== TXNL4B, Thioredoxin-like protein 4B in Homo sapiens ==

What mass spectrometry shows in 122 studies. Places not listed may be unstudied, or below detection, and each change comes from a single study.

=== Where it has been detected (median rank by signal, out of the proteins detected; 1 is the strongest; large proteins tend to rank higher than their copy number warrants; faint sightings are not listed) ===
• iPSC-derived midbrain dopaminergic neurons; rank 2300 of 6800 (2 studies, 1700 to 2800)
• skin organoid epidermis; rank 2500 of 7100 (1 study)
• SW620 cells; rank 2800 of 6800 (2 studies, 2500 to 3200)
• DAOY cells; rank 2900 of 7000 (1 study)
• Kasumi-1 cells; rank 2000 of 3000 (1 study)
• HUVEC-CS cells; rank 3000 of 5900 (1 study)
• cancer cell lines; rank 3300 of 6600 (1 study)
• LNCaP cells; rank 3500 of 6600 (3 studies, 3400 to 6000)
• LNCaP AI cells; rank 3600 of 6700 (1 study)
• SK-MEL-147 cells; rank 4000 of 8000 (1 study)
• blood platelets; rank 2900 of 4100 (1 study)
• MM.1S cells; rank 3900 of 7600 (2 studies, 3800 to 4000)
• GP2d cells; rank 3700 of 6700 (1 study)
• HFFF-TERT fibroblasts (Homo sapiens with human cytomegalovirus); rank 3400 of 5800 (1 study)
• A549 cells; rank 4300 of 8400 (2 studies, 4200 to 4500)
• MelJuSo cells; rank 3900 of 6700 (1 study)
• MIA PaCa-2 cells; rank 4300 of 7800 (2 studies, 4000 to 4700)
• HEK293T cells; rank 4300 of 7400 (4 studies, 2100 to 5400)
• HUVEC; rank 4000 of 6500 (1 study)
• HaCaT cells; rank 4100 of 6600 (1 study)
• iPSC-derived dopaminergic neurons; rank 4700 of 8800 (1 study)
• lymphoma cell lines; rank 4800 of 9100 (1 study)
• Flp-In 293 cells; rank 4400 of 7700 (1 study)
• OV81.2 cells; rank 4300 of 7200 (1 study)
• T24 cells; rank 3800 of 5700 (1 study)
• K562 cells; rank 4200 of 7000 (9 studies, middle half 4000 to 4700)
• U2OS cells; rank 4400 of 7400 (5 studies, 3900 to 5000)
• U937 cells; rank 4400 of 7300 (1 study)
• Jurkat cells; rank 4300 of 6500 (5 studies, 1900 to 5800)
• HT-1080 cells; rank 5000 of 8900 (1 study)
• Caco-2 cells; rank 4600 of 7400 (1 study)
• HaCaT cells (Homo sapiens with Human alphaherpesvirus 1); rank 4400 of 6600 (1 study)
• cancer-associated fibroblasts; rank 4300 of 6400 (1 study)
• embryonic stem cells; rank 5100 of 9000 (3 studies, 4900 to 6200)
• 1BR3-hTERT cells; rank 4700 of 7400 (1 study)
• SH-SY5Y cells; rank 5200 of 9000 (4 studies, 4500 to 6400)
• Caco-2 cells (Homo sapiens with Severe acute respiratory syndrome coronavirus 2); rank 4700 of 7400 (1 study)
• NALM-6 cells; rank 5000 of 8100 (1 study)
• SW480 cells; rank 5100 of 8500 (1 study)
• SK-N-BE(2) cells; rank 4800 of 7600 (1 study)
• melanoma cells; rank 4800 of 7400 (1 study)
• MCF-7 cells; rank 4800 of 7500 (4 studies, 3300 to 5100)
• HFFF-TERT fibroblasts (Homo sapiens with Vaccinia virus); rank 4700 of 7200 (1 study)
• MEL202 R625G-DEG cells; rank 5000 of 7900 (1 study)
• HEK293 cells; rank 5200 of 8700 (7 studies, 4300 to 7500)
• A375 cells; rank 5200 of 8600 (2 studies, 4900 to 5600)
• HCT116 cells; rank 5200 of 8400 (4 studies, 4300 to 6600)
• HFFF-TERT fibroblasts (Homo sapiens with Human betaherpesvirus 5); rank 5000 of 7800 (1 study)
• HFFF-TERT fibroblasts; rank 4700 of 7000 (1 study)
• SW1463 cells; rank 5300 of 8600 (1 study)
• LS180 cells; rank 6000 of 11000 (1 study)
• RKO cells; rank 4900 of 7000 (1 study)
• HMC3 cells; rank 5200 of 8100 (2 studies, 5100 to 5400)
• BLM cells; rank 5100 of 7700 (1 study)
• prefrontal cortex; rank 5400 of 8500 (1 study)
• Calu-3 cells (Homo sapiens with Severe acute respiratory syndrome coronavirus 2); rank 5100 of 7400 (1 study)
• OCI-Ly1 cells; rank 5200 of 7900 (1 study)
• SEM cells; rank 5300 of 8100 (1 study)
• MAST109 cells; rank 5500 of 8700 (1 study)
• Mast97 cells; rank 5500 of 8700 (1 study)
• embryoid bodies; rank 5100 of 7200 (1 study)
• HepG2 cells; rank 5400 of 8200 (3 studies, 5400 to 5700)
• JJN-3 cells; rank 5500 of 8400 (1 study)
• leukemic stem/progenitor cells; rank 5400 of 7800 (1 study)
• glioblastoma cells; rank 5600 of 8700 (2 studies, 4800 to 6500)
• HAP1 cells; rank 5400 of 8000 (4 studies, 4400 to 6600)
• induced neurons; rank 5700 of 8700 (2 studies, 5200 to 6200)
• SK-MEL-2 cells; rank 5500 of 8000 (1 study)
• mobilized peripheral blood CD34+ cells; rank 5600 of 8300 (1 study)
• prostate cancer cells; rank 6100 of 9600 (1 study)
• iPSC-derived macrophages; rank 6000 of 9100 (1 study)
• T-REx-293 cells; rank 6100 of 8900 (1 study)
• MDA-MB-468 cells; rank 7200 of 11000 (1 study)
• SK-MEL-28 cells; rank 7200 of 11000 (1 study)
• 1321N1 cells; rank 7400 of 11000 (1 study)
• Huh7 cells; rank 7400 of 11000 (1 study)

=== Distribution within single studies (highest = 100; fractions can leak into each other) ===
• BT-20 cells 100, T47D cells 87, SUM149PT cells 84, MCF7 cells 68, down to HCC1419 cells 46
• HCC1937 cells 100, BT-549 cells 78, HCC1599 cells 71, MDA-MB-231 cells 66, down to MDA-MB-468 cells 55
• SK-MEL-147 cells 100, Jurkat cells 49, BLM cells 49, SK-MEL-2 cells 43, down to MCF7 cells 27

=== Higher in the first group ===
• influenza A virus infection (18 h) vs mock — human A549 cells — 1.5x (n=3)
• covalent PIN1 inhibitor CL41 vs DMSO — cultured human cells — 1.8x (n=2)
• covalent PIN1 inhibitor CL71 vs DMSO — cultured human cells — 1.4x (n=2)
• FBL knockdown vs scrambled control, 96 h — cultured human cells — 1.5x (n=3)
• auxin-induced UPF1 depletion (12 h) vs DMSO — human HCT116 cells with auxin-inducible degron-tagged UPF1 — 1.7x (n=3)
• auxin-induced UPF1 depletion (15 h) vs DMSO — human HCT116 cells with auxin-inducible degron-tagged UPF1 — 2.1x (n=5)
• auxin-induced UPF1 depletion (18 h) vs DMSO — human HCT116 cells with auxin-inducible degron-tagged UPF1 — 1.9x (n=5)
• auxin-induced UPF1 depletion (24 h) vs DMSO — human HCT116 cells with auxin-inducible degron-tagged UPF1 — 2.3x (n=4)
• MG132 vs untreated, in wild type — cytosolic fraction of human HEK293 cells — quantified only in WT MG132 (n=3)
• elesclomol with CuCl2 vs vehicle (DMSO) — human HT-1080 fibrosarcoma cells — 1.7x (n=3)
• DMAG-17 (3 days) vs untreated — proliferative early-passage human IMR90 lung fibroblasts — 1.8x (n=3)
• day 4 vs day 0 of neuronal differentiation — H9 human embryonic stem cells differentiating into induced neurons by NGN2 induction — 1.4x (n=2)
• day 8 vs day 0 of neuronal differentiation — H9 human embryonic stem cells differentiating into induced neurons by NGN2 induction — 1.3x (n=2)
• passage 0 vs day 17 of differentiation — human induced pluripotent stem cells differentiated into keratinocytes in culture — 1.6x (n=5)
• chronic BRAF-inhibitor resistant vs parental, both DMSO-treated — human K029A melanoma cells — 2.1x (n=3)
• stimulation (anti-CD3/CD28, IL-12, IL-18, 18 h) vs IL-2 only — IL-2 expanded human MAIT cells isolated from blood and cultured — 2.1x (n=4)
• FGF2 (24 h) vs control — human MCF-7 breast cancer cells — 1.7x (n=3)
• FGF4 (24 h) vs control — human MCF-7 breast cancer cells — 1.8x (n=3)
• hydroxychloroquine vs water control — human MIA PaCa-2 pancreatic cancer cells — quantified only in HCQ (n=3)
• DON vs untreated — human U937 promonocytic cells — 1.5x (n=3)
• DON plus prostratin vs untreated — human U937 promonocytic cells — 1.5x (n=3)

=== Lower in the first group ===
• gefitinib (48 h) vs untreated, both with BCL6 siRNA — human A431 epidermoid carcinoma cells — 1.4x (n=3)
• STM METTL3 inhibitor vs DMSO — cultured human cells — 1.3x (n=4)
• narciclasine (24 h) vs DMSO — human HMC3 microglial cells — 1.7x (n=3)
• day 60 vs day 5 of maturation, cTnC D65A mutant — human iPSC-derived cardiomyocytes — 4.8x (n=3)
• day 17 of differentiation vs day 0 — human induced pluripotent stem cells differentiated into keratinocytes in culture — 1.5x (n=5)
• day 17 of differentiation vs day 0 iPSCs — human Ff-I01 iPSCs differentiated into hepatocyte-like cells in 2D culture — 2.4x (n=2)
• pitavastatin (24 h) vs DMSO, in BRAF-inhibitor resistant cells — human K029A melanoma cells — 1.4x (n=3)
• tamoxifen-resistant (TAMR) vs parental, both serum-starved and unstimulated — human MCF7 breast cancer cells — 2.3x (n=3)
• palbociclib (7 days) vs DMSO, in serum-containing medium — human MDA-MB-231 breast cancer cells — 2.4x (n=2)
• palbociclib (7 days) vs DMSO, serum-free medium for the last 24 h — human MDA-MB-231 breast cancer cells — 1.9x (n=3)
• E14 (1 µM, 18 h) vs DMSO — human MM.1S multiple myeloma cells — 1.5x (n=4)
• PRLX-93936 (500 nM, 10 h) vs DMSO — human PANC-1 pancreatic cancer cells — 1.5x (n=3)
• day 3 vs day 0 of neuronal induction, 2D culture — human ReNcell neural stem cells differentiated into neurons — 1.7x (n=2)
• day 8 vs day 0 of neuronal induction, 2D culture — human ReNcell neural stem cells differentiated into neurons — 1.8x (n=2)
• day 18 vs day 0 of neuronal induction, 3D culture — human ReNcell neural stem cells differentiated into neurons — 1.4x (n=2)
• retinoic acid in 10% FBS for 6 days vs undifferentiated — human SH-SY5Y neuroblastoma cells — 2.1x (n=3)
• retinoic acid then retinoic acid plus TPA in 10% FBS for 6 days vs undifferentiated — human SH-SY5Y neuroblastoma cells — 2.4x (n=3)

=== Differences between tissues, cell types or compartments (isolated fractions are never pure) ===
• nucleus vs cytosol, resting cells — Homo sapiens CD4+ T cells — 1.9x lower (n=3)
• membrane/organelle fraction vs cytosol, resting cells — Homo sapiens CD4+ T cells — 2.3x lower (n=3)